Title: Xenopus tropicalis xpo1 – Exportin 1

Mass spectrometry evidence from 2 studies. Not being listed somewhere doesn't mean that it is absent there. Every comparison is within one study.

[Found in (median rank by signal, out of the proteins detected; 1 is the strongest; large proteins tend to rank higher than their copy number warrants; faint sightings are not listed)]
- embryo  no. 440 of 1900 (1 study)
- toe tip with claw  no. 1200 of 2100 (1 study)
- toe tip  no. 1300 of 2300 (1 study)
- back skin  no. 1200 of 2100 (1 study)